CNAG_03935 – Endothelin-converting enzyme, Cryptococcus neoformans

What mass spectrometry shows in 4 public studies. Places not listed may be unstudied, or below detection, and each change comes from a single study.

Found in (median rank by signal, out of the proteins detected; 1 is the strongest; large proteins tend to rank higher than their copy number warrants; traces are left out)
cultured cells | rank 980 of 2700 (3 studies, 920 to 1100)

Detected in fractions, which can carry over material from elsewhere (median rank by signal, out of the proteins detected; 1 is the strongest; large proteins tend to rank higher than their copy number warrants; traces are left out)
cultured cells, cytoplasm | rank 150 of 820 (1 study)

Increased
Cryptococcus neoformans KN99 cells | DMEM at 37°C and 5% CO2 vs YPD at 30°C, wild type | 3.9-fold (n=4)